Title: PALLD – Palladin, cytoskeletal associated protein in Equus caballus

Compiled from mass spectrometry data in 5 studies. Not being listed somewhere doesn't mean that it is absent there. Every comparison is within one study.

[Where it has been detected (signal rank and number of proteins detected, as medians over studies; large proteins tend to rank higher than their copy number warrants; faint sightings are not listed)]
- myofibroblasts | no. 230 of 3200 (1 study)
- dental pulp | no. 190 of 880 (1 study)
- common digital extensor tendon | no. 900 of 3800 (1 study)
- superficial digital flexor tendon | no. 1100 of 4600 (1 study)
- deep digital flexor tendon | no. 1100 of 3900 (1 study)
- left atrium | no. 1600 of 3500 (2 studies, 620 to 2600)
- right atrium | no. 2500 of 4800 (1 study)
- right ventricle | no. 2700 of 4600 (1 study)
- left ventricle | no. 3000 of 4500 (1 study)